## Cer 34:0;O2

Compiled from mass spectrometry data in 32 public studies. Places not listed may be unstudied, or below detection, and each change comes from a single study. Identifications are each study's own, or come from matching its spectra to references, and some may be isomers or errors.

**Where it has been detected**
  blood plasma (Homo sapiens) | 4 studies
  blood serum (Homo sapiens) | 3 studies
  basal ganglia (Mus musculus) | 2 studies
  cerebellum (Mus musculus) | 2 studies
  cerebral cortex (Mus musculus) | 2 studies
  hippocampus (Mus musculus) | 2 studies
  hypothalamus (Mus musculus) | 2 studies
  medulla (Mus musculus) | 2 studies
  midbrain (Mus musculus) | 2 studies
  olfactory bulb (Mus musculus) | 2 studies
  pons (Mus musculus) | 2 studies
  thalamus (Mus musculus) | 2 studies
  bulb (Allium sativum) | 1 study
  uterine flush (Bos taurus) | 1 study
  duodenum (Canis lupus familiaris) | 1 study
  ileum (Canis lupus familiaris) | 1 study
  colon (Canis lupus familiaris) | 1 study
  rectum (Canis lupus familiaris) | 1 study
  skeletal muscle (Danio rerio) | 1 study
  fruit (Fragaria x ananassa) | 1 study
  MDA-MB-468 cells (Homo sapiens) | 1 study
  urine (Homo sapiens) | 1 study
  kidney (Homo sapiens) | 1 study
  K562 cells (Homo sapiens) | 1 study
  tongue (Homo sapiens) | 1 study
  HCT116 cells (Homo sapiens) | 1 study
  umbilical cord blood plasma (Homo sapiens) | 1 study
  cord blood plasma (Homo sapiens) | 1 study
  frontal cortex (Homo sapiens) | 1 study
  leaf (Lactuca sativa) | 1 study
  fruit (Malus domestica) | 1 study
  juvenile whole animal (Metacarcinus magister) | 1 study
  cecal contents (Mus musculus) | 1 study
  proximal small intestine (Mus musculus) | 1 study
  distal small intestine (Mus musculus) | 1 study
  peritoneal macrophages (Mus musculus) | 1 study
  bone marrow-derived macrophages (Mus musculus) | 1 study
  gastric antrum (Mus musculus) | 1 study
  gastric corpus (Mus musculus) | 1 study
  cecum (Mus musculus with Bacteroides thetaiotaomicron) | 1 study
  lung airways (Mus musculus) | 1 study
  blood serum (Mus musculus) | 1 study
  blood serum (Mus musculus with Toxoplasma gondii) | 1 study
  heart (Mus musculus) | 1 study
  liver (Mus musculus) | 1 study
  leaf (Ocimum basilicum) | 1 study
  blood plasma (Rattus norvegicus) | 1 study

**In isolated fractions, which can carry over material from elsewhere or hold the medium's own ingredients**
  culture medium (Cricetulus griseus) | 1 study
  frontal cortex, extracellular vesicles (Homo sapiens) | 1 study
  gastric antrum, isolated glands (Mus musculus) | 1 study
  gastric corpus, isolated glands (Mus musculus) | 1 study

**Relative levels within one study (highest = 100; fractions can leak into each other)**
  Mus musculus: olfactory bulb 100, hypothalamus 13, hippocampus 11, cerebellum 11, down to medulla 3

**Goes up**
  after meal vs before meal, high-fat diet [blood plasma of rats fed a high-fat diet]: 3x (n=10)
  Toxoplasma gondii infection (9 weeks) vs uninfected [serum of adult male C57BL/6 mice]: 1.7x (n=8)
  R92W-TnT mutant vs control [hearts of mice]: 2x (n=8)
  1000 nM methotrexate (24 h) vs vehicle [human K562 cells]: 1.6x (n=10)
  house dust mite sensitization vs saline, filtered air [microdissected lung airways of adult male BALB/c mice]: 1.5x (n=8)

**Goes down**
  high-fat diet vs low-fat control diet, before meal [blood plasma of rats fed a high-fat diet vs blood plasma of rats fed a low-fat control diet]: 1.7x (n=10)
  SPT knockout B. thetaiotaomicron vs wild-type B. thetaiotaomicron colonization [caecal samples of germ-free C57BL/6 mice colonized with Bacteroides thetaiotaomicron]: 25x (n=6)
  16 weeks vs 3 weeks old [cerebellum of male and female C57BL/6NCrl mice]: 1.8x (n=16)

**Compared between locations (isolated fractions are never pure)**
  olfactory bulb vs cerebral cortex [brain regions of 92-week-old wild-type C57BL/6N mice]: 12x higher (n=15)